**Uchl5, Ubiquitin carboxyl-terminal hydrolase, Rattus norvegicus [A0A0G2K2A5]**

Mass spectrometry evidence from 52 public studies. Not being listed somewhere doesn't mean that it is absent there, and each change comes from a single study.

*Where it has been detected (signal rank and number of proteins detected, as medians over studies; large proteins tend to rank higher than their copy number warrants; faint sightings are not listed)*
* spermatocytes	no. 910 of 4300 (1 study)
* spermatids	no. 900 of 4200 (1 study)
* prostate	no. 940 of 3900 (1 study)
* heart primordium	no. 1400 of 7200 (1 study)
* neurointermediate lobe of pituitary	no. 1500 of 7400 (2 studies, 1200 to 1700)
* INS-1E cells	no. 1400 of 6300 (2 studies, 1100 to 1700)
* INS-1 cells	no. 1300 of 5000 (1 study)
* testis	no. 1200 of 4400 (2 studies, 750 to 1700)
* PC12 cells	no. 1200 of 3700 (2 studies, 730 to 1700)
* primitive heart tube	no. 1800 of 7100 (1 study)
* cerebellar white matter	no. 1700 of 4900 (1 study)
* kidney	no. 2100 of 7300 (3 studies, 2000 to 2500)
* submandibular gland	no. 1700 of 4700 (1 study)
* NR8383 cells	no. 2000 of 6000 (1 study)
* RCS cells	no. 1500 of 3400 (1 study)
* cultured neuronal cells	no. 2100 of 6300 (1 study)
* Sertoli cells	no. 1800 of 4400 (1 study)
* cerebellum molecular layer	no. 2000 of 5100 (1 study)
* astrocytes	no. 1700 of 3700 (1 study)
* skeletal muscle	no. 1700 of 3400 (1 study)
* thymus	no. 1900 of 3800 (1 study)
* cardiomyocytes	no. 2000 of 4000 (3 studies, 1600 to 2100)
* right atrium	no. 2500 of 5700 (1 study)
* left atrium	no. 2500 of 5600 (1 study)
* spinal cord	no. 2800 of 6700 (2 studies, 1800 to 3700)
* lung	no. 3000 of 7600 (2 studies, 1700 to 4300)
* liver	no. 2300 of 3900 (6 studies, 2100 to 2400)
* cortical neurons	no. 2500 of 4700 (1 study)
* medial amygdala	no. 2600 of 4500 (1 study)
* frontal cortex	no. 2900 of 5800 (2 studies, 2700 to 3100)
* oligodendrocyte precursor cells	no. 2300 of 3400 (1 study)
* left ventricle	no. 2900 of 5400 (1 study)
* right ventricle	no. 3000 of 5300 (1 study)
* bone marrow mesenchymal stromal cells	no. 3500 of 7300 (1 study)
* R28 cells	no. 2700 of 4200 (1 study)
* hippocampus	no. 2900 of 4800 (5 studies, 1400 to 3000)
* medial prefrontal cortex	no. 2900 of 4500 (1 study)
* cerebral cortex	no. 2700 of 3900 (1 study)
* atrial cardiomyocytes	no. 2900 of 4400 (1 study)
* kidney tubules	no. 3400 of 5900 (1 study)
* heart	no. 3500 of 6400 (3 studies, 2700 to 4000)
* glomerulus	no. 3700 of 6200 (1 study)

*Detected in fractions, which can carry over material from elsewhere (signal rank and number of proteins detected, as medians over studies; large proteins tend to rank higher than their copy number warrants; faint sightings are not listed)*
* INS-1E cells, cytoplasm	no. 1100 of 6800 (1 study)
* INS-1E cells, membranes	no. 2600 of 9300 (1 study)

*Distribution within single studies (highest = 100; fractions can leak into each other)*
* testis 100, lung 31, skeletal muscle 29, kidney 29
* tumor cell spheroids 100, angiotumoroids 43, microvascular fragment spheroids 38
* fractions of INS-1E cells: cytoplasm 100, whole 48, membranes 25, nucleus 14

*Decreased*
* angiotumoroid (tumor cells plus microvascular fragments) vs tumor cell spheroid, in angiotumoroids of primary rat breast tumor cells co-cultured with adipose-derived microvascular fragments in low-attachment culture vs spheroids of primary rat breast tumor cells grown in low-attachment culture: 2.2-fold (n=4)

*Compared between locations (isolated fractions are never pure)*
* defect callus with scaffold vs contralateral bone, non-diabetic rats, 21 days, in femoral bone tissue of rats: 1.4-fold lower (n=4)
* defect callus with scaffold vs contralateral bone, diabetic rats, 21 days, in femoral bone tissue of rats: 1.7-fold lower (n=4)
* cytoplasm vs total lysate, in Rattus norvegicus INS-1E cells: 1.6-fold higher (n=3)
* membrane fraction vs total lysate, in Rattus norvegicus INS-1E cells: 2.4-fold lower (n=3)
* nucleus vs total lysate, in Rattus norvegicus INS-1E cells: 3.6-fold lower (n=3)
* testis vs kidney, in Rattus norvegicus: 3.6-fold higher (n=4)